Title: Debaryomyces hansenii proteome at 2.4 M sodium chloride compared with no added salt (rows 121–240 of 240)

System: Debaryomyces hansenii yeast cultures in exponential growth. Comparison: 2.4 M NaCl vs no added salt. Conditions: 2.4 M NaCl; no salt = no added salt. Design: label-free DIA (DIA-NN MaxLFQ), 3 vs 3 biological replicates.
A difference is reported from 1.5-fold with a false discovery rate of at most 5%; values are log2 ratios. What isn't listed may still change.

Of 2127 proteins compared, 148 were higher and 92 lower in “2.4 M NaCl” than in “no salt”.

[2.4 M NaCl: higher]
DEHA2E08910g – DEHA2E08910p; +1.0, 3/3 agree, q=0.0009
DEHA2F17424g – Saccharopine dehydrogenase [NADP(+), L-glutamate-forming]; +1.0, 3/3 agree, q=0.0001
DEHA2G14432g – DEHA2G14432p; +1.0, 3/3 agree, q=0.004
PEX6 – Peroxisomal ATPase PEX6; +1.0, 3/3 agree, q=0.01
DEHA2B05522g – Mitochondrial thiamine pyrophosphate carrier 1; +1.0, 3/3 agree, q=0.004
DEHA2B02618g – Trehalase; +1.0, 3/3 agree, q=0.002
MDE1 – Methylthioribulose-1-phosphate dehydratase; +1.0, 3/3 agree, q=0.0008
DEHA2D09152g – DEHA2D09152p; +1.0, 3/3 agree, q=0.02
DEHA2B15774g – 3'-phosphoadenylylsulfate reductase; +1.0, 3/3 agree, q=0.0007
DEHA2F06710g – DEHA2F06710p; +1.0, 3/3 agree, q=0.005
DEHA2C02464g – DEHA2C02464p; +1.0, 3/3 agree, q=0.001
DEHA2D02970g – Mitochondrial thiamine pyrophosphate carrier 1; +1.0, 3/3 agree, q=0.01
DEHA2B15334g – DEHA2B15334p; +1.0, 3/3 agree, q=0.0003
DEHA2B05060g – DEHA2B05060p; +0.9, 3/3 agree, q=0.008
DEHA2F03806g – Glycine cleavage system P protein; +0.9, 3/3 agree, q=0.01
DEHA2E02024g – DEHA2E02024p; +0.9, 3/3 agree, q=0.003
DEHA2F13046g – Epsilon-trimethyllysine 2-oxoglutarate dioxygenase; +0.9, 3/3 agree, q=0.005
DEHA2E07128g – DEHA2E07128p; +0.9, 3/3 agree, q=0.01
MET3 – Sulfate adenylyltransferase; +0.9, 3/3 agree, q=0.0001
DEHA2D13244g – DEHA2D13244p; +0.9, 3/3 agree, q=0.004
DEHA2D05434g – DEHA2D05434p; +0.9, 3/3 agree, q=0.008
DEHA2E20834g – DEHA2E20834p; +0.9, 3/3 agree, q=0.001
DEHA2B08888g – DEHA2B08888p; +0.9, 3/3 agree, q=0.01
DEHA2B06424g – DEHA2B06424p; +0.9, 3/3 agree, q=0.002
DEHA2A08646g – Peroxisomal hydratase-dehydrogenase-epimerase; +0.9, 3/3 agree, q=0.001
DEHA2A09790g – DEHA2A09790p; +0.8, 3/3 agree, q=0.0004
DEHA2A02024g – DEHA2A02024p; +0.8, 3/3 agree, q=0.04
DEHA2A09152g – Oleate-induced peroxisomal protein POX18; +0.8, 3/3 agree, q=0.002
DEHA2C04510g – DEHA2C04510p; +0.8, 3/3 agree, q=0.0008
DEHA2E22198g – DEHA2E22198p; +0.8, 3/3 agree, q=0.0007
DEHA2G10824g – DEHA2G10824p; +0.8, 3/3 agree, q=0.008
DEHA2G19602g – DEHA2G19602p; +0.8, 3/3 agree, q=0.002
DEHA2G18260g – Mitochondrial thiamine pyrophosphate carrier 1; +0.8, 3/3 agree, q=0.009
DEHA2C03652g – Selenoprotein O; +0.8, 3/3 agree, q=0.003
RRD2 – Serine/threonine-protein phosphatase 2A activator 2; +0.8, 3/3 agree, q=0.05
DEHA2F18062g – 1-phosphatidylinositol-4-phosphate 5-kinase; +0.8, 3/3 agree, q=0.03
DEHA2G16500g – DEHA2G16500p; +0.8, 3/3 agree, q=0.02
DEHA2E13508g – DEHA2E13508p; +0.8, 3/3 agree, q=0.008
DEHA2F02926g – DEHA2F02926p; +0.8, 3/3 agree, q=0.001
POX1 – Acyl-coenzyme A oxidase; +0.8, 3/3 agree, q=0.01
DEHA2G08976g – DEHA2G08976p; +0.8, 3/3 agree, q=0.003
DEHA2F25960g – DEHA2F25960p; +0.8, 3/3 agree, q=0.05
DEHA2A11858g – Candidapepsin; +0.8, 3/3 agree, q=0.004
DEHA2E23650g – DEHA2E23650p; +0.8, 3/3 agree, q=0.01
DEHA2C02486g – Galactokinase; +0.8, 3/3 agree, q=0.03
DEHA2B14212g – DEHA2B14212p; +0.8, 3/3 agree, q=0.004
DEHA2C13398g – DEHA2C13398p; +0.7, 3/3 agree, q=0.01
DEHA2A14388g – DEHA2A14388p; +0.7, 3/3 agree, q=0.01
DEHA2E10692g – Isocitrate dehydrogenase; +0.7, 3/3 agree, q=0.0005
DEHA2B09240g – Mitochondrial thiamine pyrophosphate carrier 1; +0.7, 3/3 agree, q=0.001
DEHA2D04642g – DEHA2D04642p; +0.7, 3/3 agree, q=0.01
DEHA2G17798g – Alpha-mannosidase; +0.7, 3/3 agree, q=0.01
DEHA2F25014g – DEHA2F25014p; +0.7, 3/3 agree, q=0.01
DEHA2F02882g – DEHA2F02882p; +0.7, 3/3 agree, q=0.008
DEHA2F13684g – FXNA-related family protease 1; +0.7, 3/3 agree, q=0.003
ETR1 – Enoyl-[acyl-carrier-protein] reductase 1, mitochondrial; +0.7, 3/3 agree, q=0.007
DEHA2G14718g – DEHA2G14718p; +0.7, 3/3 agree, q=0.04
DEHA2G20790g – DEHA2G20790p; +0.7, 3/3 agree, q=0.02
DEHA2B02024g – Tafazzin family protein; +0.7, 3/3 agree, q=0.03
DEHA2B04708g – Protein phosphatase PP2A regulatory subunit B; +0.7, 3/3 agree, q=0.03
DEHA2F02970g – DEHA2F02970p; +0.7, 3/3 agree, q=0.007
DEHA2D00880g – D-lactate dehydratase; +0.7, 3/3 agree, q=0.05
DEHA2C01078g – Acyl-coenzyme A oxidase; +0.7, 3/3 agree, q=0.003
SVF1 – Ceramide-binding protein SVF1; +0.7, 3/3 agree, q=0.005
DEHA2D12430g – Vacuolar protein sorting-associated protein; +0.7, 3/3 agree, q=0.003
DEHA2D09834g – 2-dehydropantolactone reductase; +0.7, 3/3 agree, q=0.03
DEHA2F05962g – Gamma-glutamylcyclotransferase; +0.7, 3/3 agree, q=0.008
DEHA2D13926g – Riboflavin synthase; +0.7, 3/3 agree, q=0.01
DEHA2A08492g – DEHA2A08492p; +0.7, 3/3 agree, q=0.009
DEHA2E21274g – 3'(2'),5'-bisphosphate nucleotidase; +0.7, 3/3 agree, q=0.001
DEHA2E23716g – DEHA2E23716p; +0.7, 3/3 agree, q=0.02
DEHA2E21604g – Acetohydroxy-acid synthase small subunit; +0.7, 3/3 agree, q=0.002
DEHA2A12672g – Protein DOM34 homolog; +0.7, 3/3 agree, q=0.01
ETR2 – Enoyl-[acyl-carrier-protein] reductase 2, mitochondrial; +0.6, 3/3 agree, q=0.001
DEHA2B10846g – DEHA2B10846p; +0.6, 3/3 agree, q=0.004
DEHA2B02178g – Glyoxalase II; +0.6, 3/3 agree, q=0.001
DEHA2F20394g – Citrate synthase; +0.6, 3/3 agree, q=0.0005
DEHA2A11220g – DEHA2A11220p; +0.6, 3/3 agree, q=0.002
DEHA2G09416g – DEHA2G09416p; +0.6, 3/3 agree, q=0.004
DEHA2G05544g – HECT-type E3 ubiquitin transferase; +0.6, 3/3 agree, q=0.002
DEHA2D13310g – DEHA2D13310p; +0.6, 3/3 agree, q=0.01
DEHA2F10582g – Catalase; +0.6, 3/3 agree, q=0.02
DEHA2C03740g – DEHA2C03740p; +0.6, 3/3 agree, q=0.008
DEHA2C12936g – Ubiquitinyl hydrolase 1; +0.6, 3/3 agree, q=0.01
DEHA2G24684g – DEHA2G24684p; +0.6, 3/3 agree, q=0.002
DEHA2C05764g – Terpene cyclase/mutase family member; +0.6, 3/3 agree, q=0.05
DEHA2G02310g – DEHA2G02310p; +0.6, 2/2 agree, q=0.02
DEHA2D16984g – DEHA2D16984p; +0.6, 3/3 agree, q=0.003

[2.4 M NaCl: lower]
DEHA2B05390g – Biotin synthase; -0.7, 3/3 agree, q=0.01
ALO1 – D-arabinono-1,4-lactone oxidase; -0.7, 3/3 agree, q=0.002
DEHA2B09306g – DEHA2B09306p; -0.7, 2/2 agree, q=0.03
DEHA2D10472g – DEHA2D10472p; -0.7, 3/3 agree, q=0.0006
DEHA2C13596g – DEHA2C13596p; -0.7, 3/3 agree, q=0.007
DEHA2F16390g – DEHA2F16390p; -0.7, 3/3 agree, q=0.01
PSD1 – Phosphatidylserine decarboxylase proenzyme 1, mitochondrial; -0.7, 3/3 agree, q=0.01
DEHA2G01496g – 1-acyl-sn-glycerol-3-phosphate acyltransferase; -0.7, 3/3 agree, q=0.01
DEHA2G23716g – Protein SDA1; -0.7, 3/3 agree, q=0.001
TRM7 – Putative tRNA (cytidine(32)/guanosine(34)-2'-O)-methyltransferase; -0.7, 3/3 agree, q=0.04
DEHA2G05346g – DEHA2G05346p; -0.6, 3/3 agree, q=0.04
SPB1 – AdoMet-dependent rRNA methyltransferase SPB1; -0.6, 3/3 agree, q=0.003
DEHA2F12012g – malate dehydrogenase (oxaloacetate-decarboxylating); -0.6, 3/3 agree, q=0.002
GUA1 – GMP synthase [glutamine-hydrolyzing]; -0.6, 3/3 agree, q=0.001
DEHA2E09746g – uracil phosphoribosyltransferase; -0.6, 3/3 agree, q=0.001
DEHA2F06556g – DNA-directed RNA polymerase subunit; -0.6, 3/3 agree, q=0.01
DEHA2C06182g – Ribosome production factor 2 homolog; -0.6, 3/3 agree, q=0.002
DEHA2G22990g – UTP--glucose-1-phosphate uridylyltransferase; -0.6, 3/3 agree, q=0.003
DRS1 – ATP-dependent RNA helicase DRS1; -0.6, 3/3 agree, q=0.003
DEHA2B08140g – Fatty acid synthase subunit beta; -0.6, 3/3 agree, q=0.001
DEHA2F26444g – Gamma-ECS; -0.6, 3/3 agree, q=0.03
DEHA2B00924g – DEHA2B00924p; -0.6, 3/3 agree, q=0.01
DBP3 – ATP-dependent RNA helicase DBP3; -0.6, 3/3 agree, q=0.001
DEHA2F13156g – Glucose-6-phosphate isomerase; -0.6, 3/3 agree, q=0.0005
DEHA2F26378g – Nicotinate-nucleotide pyrophosphorylase [carboxylating]; -0.6, 3/3 agree, q=0.005
DEHA2D10582g – Calmodulin; -0.6, 3/3 agree, q=0.01
DDI1 – DNA damage-inducible protein 1; -0.6, 3/3 agree, q=0.008
DEHA2G14102g – AP complex subunit sigma; -0.6, 3/3 agree, q=0.02
DEHA2E17204g – tRNA (guanine(26)-N(2))-dimethyltransferase; -0.6, 3/3 agree, q=0.003
DEHA2A04532g – DEHA2A04532p; -0.6, 3/3 agree, q=0.005
DEHA2A01232g – DEHA2A01232p; -0.6, 3/3 agree, q=0.03
DEHA2E14146g – KRR1 small subunit processome component; -0.6, 3/3 agree, q=0.004